Surface-exposed proteins of resting Aspergillus oerlinghausenensis conidia

Aspergillus oerlinghausenensis is the closest known relative of the pathogen Aspergillus fumigatus, but it is not known to cause disease. Its resting conidia were grown on potato dextrose agar at 37 °C and briefly digested with trypsin while intact, to release peptides from surface-exposed proteins. The peptides were then identified by mass spectrometry.

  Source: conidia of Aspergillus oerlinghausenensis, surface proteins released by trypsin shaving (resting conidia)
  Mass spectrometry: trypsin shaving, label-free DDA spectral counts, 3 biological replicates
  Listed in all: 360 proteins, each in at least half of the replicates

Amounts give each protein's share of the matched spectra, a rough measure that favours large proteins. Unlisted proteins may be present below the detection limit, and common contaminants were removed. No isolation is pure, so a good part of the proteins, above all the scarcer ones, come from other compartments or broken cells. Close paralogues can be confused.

1. rodA, Class I hydrophobin 1: 61000 ppm
2. AFUA_2G09030, Dipeptidyl-peptidase 5: 36000 ppm
3. AFUA_3G07160, chitinase: 24000 ppm
4. ALT_2781, alcohol dehydrogenase: 20000 ppm
5. IFM60648_01800, Dipeptidyl-peptidase V: 18000 ppm
6. ALT_6873, ATP synthase subunit beta: 17000 ppm
7. Aud_009183, ATP synthase subunit alpha: 17000 ppm
8. AFUA_1G13670, Uncharacterized protein: 15000 ppm
9. IFM46972_08365, Elongation factor 1-alpha: 15000 ppm
10. nadA, Conidial surface nicotinamide adenine dinucleotide glycohydrolase nadA: 13000 ppm
11. AFUA_5G10570, Cofilin: 12000 ppm
12. ALT_2014, Glucan endo-1,3-beta-glucosidase BGN13.1: 12000 ppm
13. ABL_03994, Actin, gamma: 12000 ppm
14. IFM60648_01528, Rho-gdp dissociation inhibitor: 11000 ppm
15. AFUA_5G10550, ATP synthase subunit beta: 10000 ppm
16. AFUA_2G13530, Elongation factor 2: 9400 ppm
17. ALT_6943, Thioredoxin: 8600 ppm
18. ALT_4958, tripeptidyl-peptidase II: 8400 ppm
19. IFM46972_03422, Aldehyde dehydrogenase: 7900 ppm
20. ALT_8732, glucan 1,3-beta-glucosidase: 7800 ppm
21. ALT_9241, Yeast cell wall synthesis Kre9/Knh1-like N-terminal domain-containing protein: 7700 ppm
22. ALT_1696, Uncharacterized protein C16A3.08c: 7700 ppm
23. Aud_010276, Heat shock 70 kDa protein: 7700 ppm
24. ALT_1797, Calcofluor white hypersensitive protein: 7500 ppm
25. ABL_01656, ASF1 like histone chaperone family protein: 7200 ppm
26. abr2, Laccase abr2: 6900 ppm
27. ALT_5690, PH domain-containing protein: 6900 ppm
28. IFM53868_03343, Cytochrome c: 6600 ppm
29. ALT_3110, Uncharacterized RNA-binding protein C25G10.01: 6400 ppm
30. AFUA_2G02100, Dihydrolipoyl dehydrogenase: 6200 ppm
31. ALT_8751, 60S ribosomal protein L12: 6200 ppm
32. Aud_010453, 40S ribosomal protein S3: 6000 ppm
33. ALT_6424, 60S ribosomal protein L2: 5900 ppm
34. ALT_1633, Non-histone chromosomal protein 6: 5800 ppm
35. AFUA_2G00680, Glycosyl hydrolase, putative: 5800 ppm
36. ABL_00903, Proteasome subunit alpha type: 5700 ppm
37. AFUA_1G12170, Elongation factor Tu: 5600 ppm
38. A0AAN4PND2, Ran-specific GTPase-activating protein 1: 5600 ppm
39. ALT_6222, 60S ribosomal protein L4-B: 5500 ppm
40. acoA, Aconitate hydratase, mitochondrial: 5300 ppm
41. Aud_004340, 10 kDa heat shock protein: 5200 ppm
42. CNMCM8927_001958, Translation initiation factor 5A C-terminal domain-containing protein: 5100 ppm
43. IFM46972_07007, Pyruvate dehydrogenase E1 component subunit alpha, mitochondrial: 5000 ppm
44. Aud_008344, Elongation factor Tu: 5000 ppm
45. AFUA_4G03240, Cell wall mannoprotein 1: 5000 ppm
46. ALT_1517, Riboflavin transporter MCH5: 4900 ppm
47. IFM46972_09570, Uncharacterized protein: 4800 ppm
48. AFUA_8G01980, SMP-30/Gluconolactonase/LRE-like region domain-containing protein: 4700 ppm
49. CNMCM8927_003338, Iron-sulfur cluster biogenesis chaperone, mitochondrial: 4300 ppm
50. pep2, Vacuolar protease A: 4200 ppm
51. Aud_000448, ATPase inhibitor, mitochondrial: 4200 ppm
52. ALT_6324, Heat shock protein 90: 4100 ppm
53. ALT_6225, Septin: 3900 ppm
54. AFUA_1G14450, Exo-beta-1,3-glucanase Exg0: 3800 ppm
55. A0AAN4PFW4, Cell division control protein 3: 3700 ppm
56. Aud_010814, Uncharacterized protein: 3700 ppm
57. ALT_8032, Protein LSM14 homolog B: 3700 ppm
58. ALT_1866, tripeptidyl-peptidase II: 3600 ppm
59. bglA, Probable beta-glucosidase A: 3600 ppm
60. CAN33_007450, Uncharacterized protein: 3600 ppm
61. ALT_0600, beta-glucosidase: 3500 ppm
62. CNMCM8927_001027, N-acetylglucosaminylphosphatidylinositol deacetylase: 3500 ppm
63. Aud_004293, 60S ribosomal protein L26-1: 3500 ppm
64. AFUA_3G07520, Exo-beta-1,3-glucanase, putative: 3400 ppm
65. AFUA_1G11460, glucan 1,3-beta-glucosidase: 3400 ppm
66. IFM60648_08960, Septin: 3400 ppm
67. IFM53868_09124, Histone H1: 3300 ppm
68. CNMCM8927_000900, chitinase: 3300 ppm
69. Aud_005022, 60S ribosomal protein L14-A: 3300 ppm
70. AFUA_6G12300, RNP domain protein: 3300 ppm
71. IFM46972_11069, Deoxyuridine 5'-triphosphate nucleotidohydrolase: 3300 ppm
72. ALT_3464, Probable RNA-binding protein sce3: 3300 ppm
73. CNMCM8927_001223, Glyceraldehyde-3-phosphate dehydrogenase: 3300 ppm
74. ALT_4418, Endoplasmic reticulum chaperone BiP: 3300 ppm
75. IFM60648_09231, Cell surface glycoprotein 1: 3200 ppm
76. Aud_001733, Laccase abr2: 3200 ppm
77. aglA, Probable alpha-galactosidase A: 3100 ppm
78. ALT_3567, CENP-V/GFA domain-containing protein: 3100 ppm, seen in 2 of 3
79. IFM60648_05780, Isoaspartyl peptidase/L-asparaginase: 3000 ppm
80. CNMCM8927_004956, Malate dehydrogenase: 3000 ppm
81. ALT_8678, Glucan endo-1,3-beta-D-glucosidase 1: 2900 ppm
82. AFUA_1G11130, 60S ribosomal protein L6: 2900 ppm
83. htb1, Histone H2B: 2900 ppm, seen in 2 of 3
84. AFUA_6G07910, PH domain protein: 2900 ppm
85. ALT_5000, 60S ribosomal protein L7: 2800 ppm
86. CNMCM8927_009589, adenosine deaminase: 2800 ppm
87. CNMCM8927_003904, Aspergillopepsin-2: 2800 ppm
88. Aud_001068, Putative acyl-CoA-binding protein: 2700 ppm
89. AFUA_3G15090, adenosine deaminase: 2700 ppm
90. Aud_008487, Ankyrin repeat-containing protein C6C3.08: 2700 ppm
91. ALT_8898, quinol--cytochrome-c reductase: 2700 ppm
92. dpp4, Probable dipeptidyl peptidase 4: 2600 ppm
93. Aud_007187, 2-oxoglutarate dehydrogenase, mitochondrial: 2600 ppm
94. IFM46972_09828, Protein disulfide-isomerase: 2600 ppm
95. IFM53868_08766, Formate dehydrogenase: 2500 ppm
96. Aud_006396, Citrate synthase: 2500 ppm
97. AFUA_6G06520, WW domain protein: 2500 ppm
98. AFUA_3G00870, GNAT family N-acetyltransferase, putative: 2500 ppm
99. ALT_2405, Uncharacterized protein: 2400 ppm
100. hhtA, Histone H3: 2400 ppm
101. AFUA_2G02590, Aspartate--tRNA ligase, cytoplasmic: 2400 ppm
102. ALT_0386, DNA-directed RNA polymerase II subunit RPB1: 2400 ppm
103. AFUA_8G05280, RNA interference and gene silencing protein (Qde2), putative: 2400 ppm
104. ALT_8693, Eukaryotic translation initiation factor 5A: 2300 ppm
105. ALT_7410, Uncharacterized protein: 2300 ppm
106. ALT_3994, Mannitol-1-phosphate 5-dehydrogenase: 2300 ppm
107. Aud_003120, Cell wall protein: 2300 ppm
108. Aud_009056, acetyl-CoA C-acetyltransferase: 2300 ppm
109. bglF, Probable beta-glucosidase F: 2300 ppm
110. IFM60648_02020, glucan 1,3-beta-glucosidase: 2300 ppm
111. ALT_0698, Lysine--tRNA ligase: 2200 ppm
112. IFM60648_02268, Endo-arabinase: 2200 ppm
113. ALT_2873, Uncharacterized protein PYUK71.03c: 2200 ppm
114. AFUA_4G11080, Acetyl-coenzyme A synthetase: 2200 ppm
115. AFUA_6G13300, GTP-binding nuclear protein: 2200 ppm
116. ALT_6542, 28 kDa ribonucleoprotein, chloroplastic: 2200 ppm
117. ALT_0831, Probable 60S ribosomal protein L28e: 2200 ppm
118. ALT_0142, 40S ribosomal protein S18: 2100 ppm
119. ALT_1948, Versicolorin B synthase: 2100 ppm
120. ALT_9378, Drebrin-like protein: 2100 ppm
121. CNMCM8927_004929, Probable electron transfer flavoprotein subunit alpha: 2100 ppm
122. adk1, Adenylate kinase: 2100 ppm, seen in 2 of 3
123. AFUA_3G13470, Sulfate transporter, putative: 2000 ppm
124. ABL_07329, NIPSNAP family protein: 2000 ppm
125. ALT_4731, 1,3-beta-glucanosyltransferase: 2000 ppm
126. CNMCM8927_002196, Hsp90 chaperone protein kinase-targeting subunit: 2000 ppm
127. eglC, Probable glucan endo-1,3-beta-glucosidase eglC: 2000 ppm
128. IFM60648_08324, GTP-binding nuclear protein: 2000 ppm
129. CNMCM8927_002311, Probable alpha/beta-glucosidase agdC: 2000 ppm
130. ALT_1084, Protein arg-6, mitochondrial: 1900 ppm
131. IFM46972_03239, chitinase: 1900 ppm
132. enoA, Enolase: 1900 ppm
133. IFM46972_07774, Tubulin beta chain: 1900 ppm
134. Aud_008145, mitochondrial processing peptidase: 1900 ppm
135. IFM46972_00042, UV excision repair protein RAD23: 1800 ppm
136. exgA, Probable glucan 1,3-beta-glucosidase A: 1800 ppm
137. Aud_001204, Carnitine O-acetyltransferase, mitochondrial: 1800 ppm
138. IFM60648_03635, Tubulin beta chain: 1800 ppm
139. sed2, Tripeptidyl-peptidase sed2: 1800 ppm
140. CNMCM8927_005140, Linoleate 10R-lipoxygenase: 1800 ppm
141. A0A8E0R1I8, fumarate reductase (NADH): 1700 ppm
142. ALT_2000, Plasma membrane ATPase: 1700 ppm
143. IFM60648_03799, CUE domain protein: 1700 ppm
144. Aud_000476, 40S ribosomal protein S21: 1700 ppm
145. CNMCM8927_007857, Rhamnogalacturonase A/B/Epimerase-like pectate lyase domain-containing protein: 1700 ppm
146. Aud_007588, 60S ribosomal protein L11: 1700 ppm
147. AFUA_1G11190, Elongation factor 1-beta: 1700 ppm
148. ALT_5549, 40S ribosomal protein S6: 1700 ppm
149. AFUA_2G03830, Allergen Asp f 4: 1700 ppm
150. AFUA_2G04480, Xylosidase/arabinosidase, putative: 1700 ppm
151. ALT_2004, Uncharacterized protein: 1700 ppm
152. Aud_002134, DUF1774-domain-containing protein: 1700 ppm
153. ALT_0818, Mating alpha-pheromone PpgA: 1600 ppm
154. ALT_8515, 60S ribosomal protein L16: 1600 ppm
155. ALT_7027, protein disulfide-isomerase: 1600 ppm
156. ALT_1939, ATP-dependent RNA helicase eIF4A: 1600 ppm
157. ALT_5162, Iron sulfur cluster assembly protein 1, mitochondrial: 1600 ppm
158. IFM46972_00933, Uncharacterized glycosidase Rv0584: 1600 ppm
159. CNMCM8927_006414, 14-3-3 domain-containing protein: 1600 ppm
160. ABL_02193, MICOS complex subunit MIC60: 1600 ppm
161. Aud_008052, Mitochondrial phosphate carrier protein: 1600 ppm
162. AFUA_5G10520, Alpha-1,2-mannosidase family protein: 1600 ppm
163. AFUA_2G07420, Fimbrin: 1600 ppm
164. IFM46972_11030, Transcriptional repressor Tup1 N-terminal domain-containing protein: 1600 ppm
165. gel4, 1,3-beta-glucanosyltransferase gel4: 1600 ppm
166. ALT_7759, Heat shock protein hsp98: 1600 ppm
167. ALT_4483, peptidylprolyl isomerase: 1500 ppm
168. CNMCM8927_001466, 6-phosphogluconate dehydrogenase, decarboxylating: 1500 ppm
169. ALT_3596, Tubulin alpha chain: 1500 ppm
170. AFUA_5G10610, Cytochrome b-c1 complex subunit Rieske, mitochondrial: 1500 ppm
171. ALT_0830, malate dehydrogenase: 1500 ppm
172. ALT_5002, Peroxisomal hydratase-dehydrogenase-epimerase: 1500 ppm
173. Aud_000384, Aspartate--tRNA ligase, cytoplasmic: 1500 ppm
174. Aud_006105, Single-stranded DNA-binding protein RIM1, mitochondrial: 1500 ppm
175. ALT_0256, NADH-ubiquinone oxidoreductase 21.3 kDa subunit: 1500 ppm
176. AFUA_5G14210, Glucose repressible protein Grg1, putative: 1500 ppm
177. Aud_000984, Ribosomal protein S15: 1500 ppm, seen in 2 of 3
178. pkaR, cAMP-dependent protein kinase regulatory subunit: 1400 ppm
179. IFM60648_08792, DUF6699 domain-containing protein: 1400 ppm
180. AFUA_4G09600, GPI anchored protein, putative: 1400 ppm
181. ALT_9313, PWWP domain-containing protein: 1400 ppm
182. ALT_2605, 6-hydroxy-D-nicotine oxidase: 1400 ppm
183. ALT_4111, 60S ribosomal protein L10: 1400 ppm
184. ALT_8641, Alcohol dehydrogenase, zinc-containing, putative: 1400 ppm
185. ALT_9371, non-chaperonin molecular chaperone ATPase: 1400 ppm
186. ALT_4089, Eukaryotic initiation factor 4F subunit p130: 1400 ppm
187. AFUA_5G03540, Thioredoxin reductase, putative: 1400 ppm
188. IFM60648_03721, Uncharacterized protein: 1400 ppm
189. Aud_003367, Vacuolar protein sorting-associated protein 21: 1400 ppm
190. ALT_0621, glycerol kinase: 1400 ppm
191. ALT_5724, Uncharacterized protein: 1300 ppm
192. ALT_0464, F-actin-capping protein subunit alpha: 1300 ppm
193. AFUA_5G02950, DUF1996 domain-containing protein: 1300 ppm
194. IFM46972_04762, Cytochrome c oxidase subunit 12, mitochondrial: 1300 ppm
195. An18g06760, Isocitrate dehydrogenase: 1300 ppm
196. Aud_010514, RNA-binding protein VTS1: 1300 ppm
197. ALT_9357, UNC93-like protein C922.05c: 1300 ppm
198. ALT_6069, GmrSD restriction endonucleases C-terminal domain-containing protein: 1300 ppm, seen in 2 of 3
199. ALT_6868, Uncharacterized protein: 1200 ppm
200. IFM53868_06019, Proteasome subunit alpha type: 1200 ppm
201. Aud_010075, Protein ROT1: 1200 ppm
202. ALT_0710, Sphingolipid long chain base-responsive protein PIL1: 1200 ppm
203. ALT_4054, Long-chain-fatty-acid--CoA ligase 1: 1200 ppm
204. Aud_003253, T-complex protein 1 subunit zeta: 1200 ppm
205. ndk1, Nucleoside diphosphate kinase: 1200 ppm
206. ALT_3840, Uncharacterized protein: 1200 ppm
207. AFUA_2G00967, Cupin domain protein: 1200 ppm
208. ALT_2186, Chitin synthase regulatory factor 3: 1200 ppm
209. Aud_009749, Nuclear pore complex protein Nup85: 1200 ppm
210. IFM60648_07521, EDC4-like protein pdc1 beta-propeller domain-containing protein: 1200 ppm
211. ABL_02484, Aspartate aminotransferase: 1200 ppm
212. ALT_1630, Homoserine dehydrogenase: 1200 ppm
213. CNMCM8927_005819, Endochitinase B1: 1200 ppm
214. IFM46972_02043, Putative 60S ribosomal protein L21: 1200 ppm
215. IFM60648_05423, Conidiation-specific protein 10: 1200 ppm
216. ALT_7837, Large ribosomal subunit protein uL22: 1200 ppm
217. CNMCM8927_001128, Phosphoglucomutase: 1200 ppm
218. CNMCM8927_007716, Probable glucan endo-1,3-beta-glucosidase eglC: 1200 ppm
219. ALT_4476, Serine/threonine-protein phosphatase: 1200 ppm
220. ALT_4276, Tetratricopeptide SHNi-TPR domain-containing protein: 1200 ppm
221. IFM60648_05426, Protein kinase domain-containing protein: 1200 ppm
222. ALT_2875, Heat shock protein sti1 homolog: 1200 ppm
223. CNMCM8927_003196, Bactericidal permeability-increasing protein: 1100 ppm
224. ALT_8168, Ubiquitin-like modifier SUMO, putative: 1100 ppm
225. IFM46972_02011, 40S ribosomal protein S27: 1100 ppm
226. Aud_000605, KH domain RNA binding protein: 1100 ppm
227. CNMCM8927_005590, Mannan endo-1,6-alpha-mannosidase DFG5: 1100 ppm
228. Aud_003391, Mid2 domain-containing protein: 1100 ppm
229. AFUA_3G00840, FAD-dependent oxygenase, putative: 1100 ppm
230. IFM46972_00004, 60S ribosomal protein L23: 1100 ppm
231. ALT_8010, Heat shock protein hsp88: 1100 ppm
232. CNMCM8927_003431, Thymus-specific serine protease: 1100 ppm
233. IFM46972_00030, glycine--tRNA ligase: 1100 ppm
234. IFM60648_02488, D-arabinitol 2-dehydrogenase [ribulose-forming]: 1000 ppm
235. ALT_1573, Glutathione peroxidase: 1000 ppm
236. Aud_008493, S-adenosylmethionine synthase: 1000 ppm
237. AFUA_3G07030, Glutaminase GtaA: 1000 ppm, seen in 2 of 3
238. ccr4, CCR4-Not complex 3'-5'-exoribonuclease subunit Ccr4: 1000 ppm, seen in 2 of 3
239. Aud_000420, Cytochrome c oxidase subunit 4, mitochondrial: 1000 ppm, seen in 2 of 3
240. AFUA_1G03740, Glutamate carboxypeptidase, putative: 1000 ppm
241. ALT_4525, histone deacetylase: 1000 ppm
242. sec24, Protein transport protein sec24: 1000 ppm
243. CNMCM8927_003058, amidase: 1000 ppm
244. AFUA_3G07810, Succinate dehydrogenase [ubiquinone] flavoprotein subunit, mitochondrial: 1000 ppm
245. lap1, Leucine aminopeptidase 1: 1000 ppm
246. AFUA_2G05240, 6-phosphogluconolactonase: 1000 ppm, seen in 2 of 3
247. Aud_007668, Phosphatidylinositol-binding protein scs2: 980 ppm, seen in 2 of 3
248. Aud_001641, Curved DNA-binding protein: 980 ppm
249. IFM46972_00895, Bifunctional nitrilase/nitrile hydratase NIT4A: 980 ppm
250. ALT_8698, Eukaryotic translation initiation factor 5B: 980 ppm
251. ALT_8672, 40S ribosomal protein S8: 970 ppm
252. hhfA, Histone H4: 950 ppm, seen in 2 of 3
253. mns1B, Probable mannosyl-oligosaccharide alpha-1,2-mannosidase 1B: 940 ppm, seen in 2 of 3
254. CNMCM8927_006901, NIMA-interacting protein TinC: 940 ppm, seen in 2 of 3
255. Aud_001145, Large ribosomal subunit protein uL3: 940 ppm, seen in 2 of 3
256. ABL_02995, 40S ribosomal protein S20: 940 ppm
257. Aud_008571, Obg-like ATPase 1: 940 ppm
258. Aud_010060, Proteasome subunit alpha type: 910 ppm
259. mpdA, Mannitol-1-phosphate 5-dehydrogenase: 910 ppm
260. AFUA_2G09910, Fatty acid activator Faa4, putative: 910 ppm
261. ALT_8142, 60S ribosomal protein L6-B: 900 ppm, seen in 2 of 3
262. CNMCM8927_000650, SH3 domain-containing protein: 880 ppm
263. IFM46972_07854, Methylenetetrahydrofolate reductase: 860 ppm, seen in 2 of 3
264. IFM46972_08803, Pre-mRNA-splicing factor srp1: 840 ppm
265. Aud_006463, alpha-glucosidase: 840 ppm
266. ALT_7909, MHD domain-containing protein: 840 ppm
267. ALT_7454, Endo-chitosanase: 810 ppm
268. AFUA_2G14270, Coronin: 810 ppm
269. AFUA_7G08440, Uncharacterized protein: 800 ppm
270. ABL_05759, 26S proteasome regulatory subunit 8 homolog: 780 ppm
271. ALT_1343, Lysophospholipase: 780 ppm
272. CNMCM8927_007343, Vacuolar protein sorting-associated protein 27: 770 ppm, seen in 2 of 3
273. AFUA_2G16010, proline--tRNA ligase: 770 ppm, seen in 2 of 3
274. ALT_4293, NAD-specific glutamate dehydrogenase: 770 ppm, seen in 2 of 3
275. IFM60648_09428, Coiled-coil domain-containing protein 124 homolog: 770 ppm
276. ALT_1083, SNARE protein Snc2, putative: 770 ppm
277. IFM53868_01943, Citrate synthase: 760 ppm, seen in 2 of 3
278. Aud_005055, Malate synthase: 750 ppm, seen in 2 of 3
279. ALT_3671, Coronin: 740 ppm
280. ALT_3726, NADH-ubiquinone oxidoreductase 49 kDa subunit, mitochondrial: 740 ppm
281. Aud_000465, MAPK-activated protein kinase Srk1: 730 ppm, seen in 2 of 3
282. IFM60648_10120, MFS glucose transporter: 730 ppm, seen in 2 of 3
283. AFUA_2G14960, Thioredoxin, putative: 720 ppm, seen in 2 of 3
284. ALT_0174, 60S ribosomal protein L31: 710 ppm
285. AFUA_4G09310, Uncharacterized protein: 700 ppm
286. Aud_001649, 60S ribosomal protein L37a: 700 ppm, seen in 2 of 3
287. Aud_006398, Cytochrome b-c1 complex subunit 2, mitochondrial: 700 ppm, seen in 2 of 3
288. ALT_1927, Probable pyruvate dehydrogenase protein X component, mitochondrial: 700 ppm, seen in 2 of 3
289. erg10A, Acetyl-CoA acetyltransferase erg10A, mitochondrial: 700 ppm, seen in 2 of 3
290. AFUA_5G11380, Rho GDP-dissociation inhibitor: 690 ppm, seen in 2 of 3
291. ALT_7554, White colony protein WHS11: 680 ppm
292. IFM46972_05320, Probable steroid-binding protein 3: 670 ppm
293. egd1, Nascent polypeptide-associated complex subunit beta: 670 ppm
294. AFUA_7G04020, Lipase, putative: 670 ppm
295. ALT_2185, ATP-dependent DNA helicase CHL1: 640 ppm, seen in 2 of 3
296. yaf9, Protein AF-9 homolog: 640 ppm
297. AFUA_2G00640, beta-N-acetylhexosaminidase: 640 ppm
298. ALT_4021, Myosin tail region-interacting protein MTI1: 640 ppm
299. Aud_007542, Succinate-semialdehyde dehydrogenase: 610 ppm, seen in 2 of 3
300. ALT_5700, Uncharacterized protein: 610 ppm, seen in 2 of 3
301. ALT_6893, DNA topoisomerase 2-associated protein pat1: 600 ppm, seen in 2 of 3
302. ALT_4337, NADH dehydrogenase [ubiquinone] iron-sulfur protein 4, mitochondrial: 600 ppm, seen in 2 of 3
303. ALT_8260, Small glutamine-rich tetratricopeptide repeat-containing protein 2: 580 ppm, seen in 2 of 3
304. A0A8E0QXI7, 40S ribosomal protein S24: 570 ppm
305. tpcF, Glutathione S-transferase-like protein tpcF: 570 ppm
306. xanE, O-methyltransferase xanE: 570 ppm, seen in 2 of 3
307. AFUA_2G09290, Antigenic mitochondrial protein HSP60, putative: 570 ppm, seen in 2 of 3
308. IFM46972_05644, ATP synthase subunit 4: 570 ppm, seen in 2 of 3
309. ALT_1722, ATP synthase subunit H, mitochondrial: 560 ppm, seen in 2 of 3
310. Aud_005974, Superoxide dismutase: 560 ppm, seen in 2 of 3
311. CNMCM8927_004228, Vacuolar protein sorting-associated protein 17: 560 ppm, seen in 2 of 3
312. CNMCM8927_002094, Serine--tRNA ligase, cytoplasmic: 540 ppm, seen in 2 of 3
313. An15g06740, 60S ribosomal eL32 domain-containing protein: 540 ppm, seen in 2 of 3
314. ALT_0895, Elongation factor 1-gamma 1: 530 ppm
315. ALT_4286, Uncharacterized RNA-binding protein C660.15: 530 ppm
316. CNMCM8927_005285, EF-hand domain-containing protein: 530 ppm
317. ALT_0813, Proteasome component Prs3, putative: 510 ppm
318. ALT_1086, Uncharacterized protein: 510 ppm
319. AFUA_3G09330, Prenylcysteine lyase, putative: 510 ppm
320. CNMCM8927_007346, K Homology domain-containing protein: 510 ppm
321. Aud_009702, Small ribosomal subunit protein uS5: 510 ppm
322. IFM46972_11545, Nodulation protein L: 490 ppm, seen in 2 of 3
323. ALT_8499, 26S proteasome regulatory subunit 6A: 480 ppm, seen in 2 of 3
324. CNMCM8927_002098, Myosin-2: 480 ppm, seen in 2 of 3
325. ALT_9317, Actin cytoskeleton-regulatory complex protein SLA1: 470 ppm, seen in 2 of 3
326. ALT_0224, 40S ribosomal protein S10-B: 470 ppm, seen in 2 of 3
327. Aud_006305, Succinate--CoA ligase: 470 ppm, seen in 2 of 3
328. ALT_3966, Ribose 5-phosphate isomerase: 470 ppm, seen in 2 of 3
329. IFM53868_01143, 40S ribosomal protein S28: 470 ppm, seen in 2 of 3
330. ABL_08655, 26S proteasome regulatory subunit 7 homolog: 440 ppm, seen in 2 of 3
331. ABL_04485, C2H2-type zinc finger family protein: 440 ppm, seen in 2 of 3
332. ABL_02521, Calmodulin: 440 ppm, seen in 2 of 3
333. sub2, ATP-dependent RNA helicase sub2: 440 ppm, seen in 2 of 3
334. alp2, Alkaline protease 2: 440 ppm, seen in 2 of 3
335. katG, Catalase-peroxidase: 440 ppm, seen in 2 of 3
336. IFM46972_02822, Isocitrate dehydrogenase: 440 ppm, seen in 2 of 3
337. ALT_4260, Fimbrin: 440 ppm, seen in 2 of 3
338. ABL_07138, GTP-binding protein Rho1: 440 ppm, seen in 2 of 3
339. IFM60648_01728, Tubulin-specific chaperone A: 440 ppm, seen in 2 of 3
340. ALT_4646, peptidylprolyl isomerase: 440 ppm, seen in 2 of 3
341. ALT_5496, VWFA domain-containing protein: 440 ppm, seen in 2 of 3
342. Aud_009777, Uncharacterized RNA-binding protein C23E6.01c: 440 ppm, seen in 2 of 3
343. AFUA_2G08290, Bactericidal permeability-increasing protein: 430 ppm, seen in 2 of 3
344. IFM60648_03869, Uncharacterized protein: 430 ppm, seen in 2 of 3
345. ALT_7825, alpha-1,2-Mannosidase: 430 ppm, seen in 2 of 3
346. Aud_008195, Isoleucine--tRNA ligase, cytoplasmic: 400 ppm
347. ALT_3716, SAP domain-containing protein: 400 ppm
348. Aud_004851, Actin-related protein 2/3 complex subunit: 370 ppm, seen in 2 of 3
349. Aud_001109, Protein GVP36: 370 ppm, seen in 2 of 3
350. ABL_00339, Cytoskeletal adapter protein sagA: 360 ppm, seen in 2 of 3
351. IFM46972_05068, DUF676 domain-containing protein: 360 ppm, seen in 2 of 3
352. IFM53868_04902, 3-isopropylmalate dehydrogenase: 360 ppm, seen in 2 of 3
353. ALT_4574, RNA-binding protein rnc1: 360 ppm, seen in 2 of 3
354. IFM46972_08838, Serine hydroxymethyltransferase: 360 ppm, seen in 2 of 3
355. ALT_0341, Aldehyde dehydrogenase: 330 ppm, seen in 2 of 3
356. AFUA_5G02480, Glycogen [starch] synthase: 330 ppm, seen in 2 of 3
357. IFM53868_01821, Tether containing UBX domain for GLUT4: 330 ppm, seen in 2 of 3
358. Aud_006379, NADH-ubiquinone oxidoreductase 78 kDa subunit, mitochondrial: 330 ppm, seen in 2 of 3
359. Aud_003717, Protein sly1: 330 ppm, seen in 2 of 3
360. An01g08430, methylmalonate-semialdehyde dehydrogenase (CoA acylating): 330 ppm, seen in 2 of 3

The hydrophobin RodA leads the list, followed by dipeptidyl peptidase V and chitinase. Many abundant intracellular proteins rank high as well, including ATP synthase subunits, elongation factors, actin, cofilin and ribosomal proteins. These may come from damaged spores or proteins that moonlight on the wall, so not every entry is a true surface protein.